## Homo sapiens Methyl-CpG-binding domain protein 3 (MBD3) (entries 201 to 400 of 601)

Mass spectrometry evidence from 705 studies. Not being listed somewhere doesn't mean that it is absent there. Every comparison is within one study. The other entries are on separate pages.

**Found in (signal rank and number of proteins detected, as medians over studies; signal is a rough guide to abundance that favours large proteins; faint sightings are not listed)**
* cultured cancer cells: no. 3200 of 8300 (1 study)
* PC-3 cells: no. 2900 of 7200 (6 studies, 2100 to 4600)
* KM12 cells: no. 2600 of 5500 (2 studies, 2200 to 2900)
* colon cancer cells: no. 2700 of 6100 (1 study)
* SW480 cells: no. 2900 of 6900 (7 studies, 1300 to 4000)
* T2 cells: no. 2400 of 4700 (1 study)
* HT-1080 cells: no. 2800 of 6600 (4 studies, 2000 to 3200)
* HCT116 cells: no. 2700 of 5900 (24 studies, middle half 2200 to 3100)
* iPSC-derived neurons: no. 2900 of 6800 (6 studies, 1300 to 4300)
* AsPC-1 cells: no. 2200 of 4000 (1 study)
* HUVEC-CS cells: no. 2700 of 5900 (1 study)
* iPSC-derived endothelial cells: no. 2900 of 6700 (1 study)
* KARPAS-45 cells: no. 2100 of 3400 (1 study)
* A549 cells (Homo sapiens with Human adenovirus C serotype 5): no. 2700 of 5600 (1 study)
* colorectal cancer organoids: no. 2800 of 6300 (2 studies, 2100 to 3600)
* DAOY cells: no. 2800 of 5900 (2 studies, 2600 to 2900)
* SKM-1 cells: no. 2800 of 6000 (1 study)
* T cells: no. 2000 of 3200 (2 studies, 1900 to 2200)
* EBC-1 cells: no. 3000 of 7100 (1 study)
* endometrium: no. 2300 of 4000 (1 study)
* CD4+ T cells: no. 3200 of 7700 (2 studies, 2900 to 3500)
* iPSC-derived podocytes: no. 2100 of 3400 (1 study)
* acute myeloid leukemia cells: no. 2400 of 4300 (1 study)
* GSC456 glioblastoma stem cells: no. 3100 of 7000 (1 study)
* melanoma cells: no. 3200 of 7400 (1 study)
* SCaBER cells: no. 2700 of 5400 (1 study)
* HK-2 cells (Homo sapiens with Severe acute respiratory syndrome coronavirus 2): no. 2400 of 4300 (1 study)
* LOUCY cells: no. 2200 of 3600 (1 study)
* IMR-90 cells: no. 3200 of 7500 (1 study)
* naive pluripotent stem cells: no. 2400 of 4300 (1 study)
* LX-2 cells: no. 3200 of 7300 (2 studies, 3000 to 3400)
* OMM2.3 cells: no. 2100 of 3300 (1 study)
* tumor: no. 3000 of 6200 (1 study)
* HCCLM3 cells: no. 2900 of 5800 (1 study)
* brainstem organoids: no. 2100 of 3000 (1 study)
* ALL-SIL cells: no. 2200 of 3300 (1 study)
* AGS cells: no. 2700 of 5300 (3 studies, 2200 to 3000)
* HepG2 cells: no. 3200 of 7200 (15 studies, middle half 2300 to 3700)
* NB1 cells: no. 3500 of 8300 (2 studies, 3400 to 3600)
* KURAMOCHI cells: no. 2700 of 5100 (1 study)
* OVCAR-3 cells: no. 3500 of 8700 (2 studies, 3400 to 3700)
* BT-474 cells: no. 2900 of 5800 (4 studies, 1900 to 4300)
* glioblastoma primary cells: no. 2100 of 3200 (1 study)
* iPSC-derived neural cells: no. 3500 of 8300 (1 study)
* HK-2 cells: no. 2600 of 4600 (2 studies, 2400 to 2800)
* SK-N-SH cells (Homo sapiens with Severe acute respiratory syndrome coronavirus 2): no. 2600 of 4600 (1 study)
* P12-ICHIKAWA cells: no. 2200 of 3300 (1 study)
* LM2 cells: no. 3300 of 7400 (1 study)
* retinal pigment epithelium: no. 3200 of 7100 (1 study)
* SNU-C5 cells (Homo sapiens with Escherichia coli): no. 3700 of 9100 (1 study)
* HSB-2 cells: no. 2200 of 3300 (1 study)
* midbrain organoids: no. 3000 of 6300 (1 study)
* fibroblasts (Homo sapiens with Human betaherpesvirus 5): no. 3200 of 6900 (1 study)
* prostate cancer cells: no. 3500 of 8400 (2 studies, 2200 to 4900)
* DLD-1 cells: no. 3400 of 7800 (4 studies, 1800 to 3700)
* brain organoids (Homo sapiens with Oropouche virus): no. 2800 of 5200 (1 study)
* SD-1 cells: no. 2900 of 5700 (1 study)
* A549 cells: no. 3300 of 7300 (15 studies, middle half 2800 to 4100)
* SUP-T1 cells: no. 2200 of 3100 (1 study)
* OMM2.5 cells: no. 2300 of 3400 (1 study)
* DKFZ-BT66 cells: no. 2900 of 5700 (1 study)
* MM.1S cells: no. 3200 of 6900 (4 studies, 2800 to 3400)
* SNU-C5 cells: no. 3500 of 8000 (1 study)
* PEER cells: no. 2300 of 3400 (1 study)
* ovarian clear cell carcinoma cells: no. 3100 of 6100 (1 study)
* glioblastoma cells: no. 3300 of 7200 (3 studies, 1500 to 5300)
* HMy2.C1R cells: no. 3500 of 7700 (1 study)
* SCC-25 cells: no. 2300 of 3300 (1 study)
* LS1034 cells: no. 3500 of 7900 (1 study)
* HEL cells: no. 2900 of 5500 (1 study)
* CCRF-CEM cells: no. 2400 of 3600 (1 study)
* AML blasts: no. 3000 of 5800 (2 studies, 2600 to 3500)
* SUM159PT cells: no. 3000 of 5600 (3 studies, 2400 to 3200)
* OVSAHO cells: no. 2800 of 5000 (1 study)
* A549-ACE2 cells: no. 3000 of 5700 (2 studies, 1900 to 4100)
* AC16 cells (Homo sapiens with Severe acute respiratory syndrome coronavirus 2): no. 2600 of 4400 (1 study)
* NCI-H660 cells: no. 3900 of 9500 (1 study)
* A549-ACE2 cells (Homo sapiens with Severe acute respiratory syndrome coronavirus 2): no. 3000 of 5700 (2 studies, 1800 to 4200)
* EGI-1 cells: no. 3100 of 5800 (1 study)
* LGG275 astrocytoma cells: no. 2900 of 5300 (1 study)
* DKFZ-BT40 cells: no. 3000 of 5600 (1 study)
* VCaP cells: no. 3200 of 6300 (2 studies)
* Calu-3 cells: no. 3500 of 7400 (2 studies, 2200 to 4800)
* ES-2 cells: no. 2800 of 4800 (1 study)
* cervical squamous cell carcinoma cells: no. 3300 of 6300 (1 study)
* A549 cells (Homo sapiens with Influenza A virus): no. 3800 of 8600 (3 studies, 3500 to 4000)
* NIH:OVCAR-3 cells: no. 2900 of 4900 (1 study)
* MCF10A cells: no. 3500 of 7200 (3 studies, 3400 to 4100)
* imBMEP-A cells: no. 2400 of 3500 (1 study)
* mammary epithelial and breast cancer cell lines: no. 2700 of 4300 (1 study)
* H4 cells: no. 2900 of 5100 (1 study)
* K029A cells: no. 3300 of 6600 (1 study)
* SeAx cells: no. 2400 of 3500 (1 study)
* COR-L24 cells: no. 3800 of 8500 (1 study)
* HT-29 cells: no. 3800 of 8300 (4 studies, 3200 to 5000)
* U-87 MG cells: no. 3700 of 7900 (2 studies, 3200 to 4100)
* bone marrow mesenchymal stem cells: no. 3500 of 7100 (1 study)
* Hep3B2.1-7 cells: no. 3400 of 6600 (1 study)
* Ramos cells: no. 3400 of 6700 (2 studies, 3100 to 3800)
* cardiac organoids: no. 3400 of 6600 (1 study)
* IGROV1 cells: no. 3000 of 5200 (1 study)
* HUVEC: no. 3600 of 7500 (4 studies, 2500 to 5800)
* testis: no. 3200 of 5700 (1 study)
* patient-derived glioblastoma cells: no. 2700 of 4100 (1 study)
* LM3 cells: no. 3100 of 5300 (1 study)
* Calu-3 cells (Homo sapiens with Severe acute respiratory syndrome coronavirus 2): no. 3700 of 7500 (2 studies, 2300 to 5000)
* T24 cells: no. 3700 of 7700 (2 studies, 2400 to 5000)
* HepAD38 cells: no. 2800 of 4400 (1 study)
* OE33 cells: no. 3200 of 5500 (1 study)
* TT cells: no. 3800 of 8100 (1 study)
* hTERT RPE-1 cells: no. 3800 of 7800 (2 studies, 3500 to 4000)
* THP-1 macrophages: no. 3200 of 5500 (5 studies, 2800 to 4800)
* iPSC-derived midbrain progenitor cells: no. 3500 of 6700 (1 study)
* LS180 cells: no. 4500 of 11000 (1 study)
* pancreatic stellate cells: no. 2800 of 4200 (1 study)
* OVCAR-8 cells: no. 3500 of 6300 (2 studies, 2400 to 4600)
* iPSC-derived midbrain dopaminergic neurons: no. 3600 of 6800 (2 studies, 2900 to 4300)
* tumor pericytes: no. 3200 of 5600 (1 study)
* astrocytes (Homo sapiens with Human immunodeficiency virus 1 with Severe acute respiratory syndrome coronavirus 2): no. 3200 of 5600 (1 study)
* luminal progenitor cells: no. 3300 of 5800 (1 study)
* induced hepatocytes: no. 3300 of 5900 (1 study)
* WM239A cells: no. 3700 of 7200 (1 study)
* SW1463 cells: no. 4100 of 8600 (1 study)
* kidney endothelial cells: no. 4000 of 8500 (1 study)
* mammary xenograft tumor (Homo sapiens with Mus musculus): no. 4000 of 8100 (1 study)
* 451Lu cells: no. 2800 of 4000 (1 study)
* SK-OV-3 cells: no. 3100 of 4800 (1 study)
* mesenchymal stem cells: no. 3700 of 6900 (2 studies, 2500 to 4800)
* brain endothelial cells: no. 4100 of 8500 (1 study)
* NCI-H2030 cells: no. 3500 of 6200 (1 study)
* LNCaP cells: no. 3600 of 6600 (3 studies, 2900 to 3700)
* 22Rv1 cells: no. 3200 of 5200 (7 studies, 1400 to 4300)
* iPSC-derived myoblasts: no. 3400 of 5700 (1 study)
* colon organoids: no. 3900 of 7500 (1 study)
* HPAC cells: no. 3500 of 6100 (1 study)
* H1299 cells: no. 3900 of 7500 (2 studies, 3100 to 4800)
* A549 cells (Homo sapiens with Simian adenovirus Y25 with Severe acute respiratory syndrome coronavirus 2): no. 3600 of 6400 (1 study)
* MEG-01 cells: no. 3900 of 7300 (2 studies, 2800 to 5000)
* KYSE-270 cells: no. 4100 of 8300 (1 study)
* induced neurons: no. 4000 of 7600 (3 studies, 3200 to 4000)
* skin tumor: no. 3700 of 6500 (1 study)
* ERα-CALUX cells: no. 3100 of 4700 (1 study)
* BJ-5ta cells: no. 3700 of 6400 (1 study)
* A1847 cells: no. 3000 of 4400 (1 study)
* LS174T cells: no. 3600 of 6000 (1 study)
* dermal fibroblasts: no. 3600 of 6100 (2 studies, 2900 to 4300)
* astrocytes (Homo sapiens with Severe acute respiratory syndrome coronavirus 2): no. 3500 of 5600 (1 study)
* GAMG cells: no. 3800 of 6600 (1 study)
* PANC-1 cells: no. 3900 of 7200 (4 studies, 3200 to 4400)
* A549 cells (Homo sapiens with Influenza B virus): no. 3400 of 5300 (1 study)
* Ewing sarcoma cells: no. 4000 of 7300 (1 study)
* Burkitt lymphoma tumor: no. 3200 of 4900 (1 study)
* cancer-associated fibroblasts: no. 3700 of 6400 (1 study)
* jejunal enteroids: no. 3800 of 6700 (1 study)
* 143B cells: no. 3100 of 4500 (1 study)
* PEO1 cells: no. 3700 of 6300 (1 study)
* fibroblasts (Homo sapiens with Murine respirovirus): no. 4000 of 7300 (1 study)
* SU.86.86 cells: no. 4200 of 7900 (1 study)
* pancreatic neuroendocrine neoplasm: no. 3900 of 7000 (1 study)
* lymphoma cell lines: no. 4500 of 9100 (1 study)
* HFFF2 cells: no. 3900 of 6700 (1 study)
* lung endothelial cells: no. 4400 of 8500 (1 study)
* CaOV3 cells: no. 3400 of 5000 (1 study)
* aortic endothelial cells: no. 4400 of 8600 (1 study)
* BEAS-2B cells: no. 3400 of 5100 (2 studies, 1700 to 5100)
* JHOC-5 cells: no. 3900 of 6900 (2 studies, 2700 to 5200)
* lentoid bodies: no. 4400 of 8700 (1 study)
* dermal microvascular endothelial cells: no. 3900 of 6700 (2 studies, 3000 to 4800)
* SW1990 cells: no. 4000 of 7000 (1 study)
* HFFF-TERT fibroblasts (Homo sapiens with Human betaherpesvirus 5): no. 4000 of 7000 (2 studies, 3900 to 4100)
* fibroblasts: no. 4100 of 7300 (3 studies, 2200 to 4400)
* U251 cells: no. 3900 of 6600 (2 studies, 3700 to 4200)
* AML cells: no. 3600 of 5700 (3 studies, 2000 to 3900)
* PNT1A cells: no. 3500 of 5300 (1 study)
* A-498 cells: no. 4200 of 7400 (1 study)
* MDA-MB-468 cells: no. 4000 of 6700 (3 studies, 3100 to 4100)
* HaCaT cells (Homo sapiens with Human alphaherpesvirus 1): no. 4000 of 6600 (1 study)
* MCF7 and T47D cells: no. 4200 of 7400 (1 study)
* OV231 cells: no. 4200 of 7200 (1 study)
* AMO-1 cells: no. 3600 of 5300 (1 study)
* EA.hy926 cells: no. 4400 of 7900 (2 studies, 2700 to 6100)
* head and neck squamous cell carcinoma tumor: no. 4800 of 9200 (1 study)
* OV81.2 cells: no. 4300 of 7200 (1 study)
* astrocytes: no. 3800 of 5600 (1 study)
* NCI-H1568 cells: no. 4300 of 7200 (1 study)
* HFFF-TERT fibroblasts (Homo sapiens with human cytomegalovirus): no. 4400 of 7300 (1 study)
* H441 cells: no. 4500 of 7700 (2 studies, 4400 to 4600)
* iPSC-derived macrophages: no. 4900 of 9100 (1 study)
* foreskin fibroblasts: no. 4400 of 7200 (1 study)
* osteoblasts: no. 4400 of 7100 (1 study)
* umbilical vein endothelial cells: no. 4000 of 5900 (2 studies, 3500 to 4500)
* A549-ACE2 cells (Homo sapiens with Severe acute respiratory syndrome-related coronavirus): no. 4000 of 5700 (1 study)
* differentiated neural progenitor cells: no. 4000 of 5900 (1 study)
* fibroblasts (Homo sapiens with human cytomegalovirus): no. 4300 of 6600 (1 study)
* kidney tubular epithelial cells: no. 5100 of 9200 (1 study)
* NCI-H292 cells: no. 4100 of 6000 (1 study)
* ARPE-19 cells: no. 4800 of 8300 (1 study)
* SNU-423 cells: no. 4300 of 6600 (1 study)
* KM12SM cells: no. 4400 of 6700 (1 study)
* breast tumor: no. 4400 of 6700 (1 study)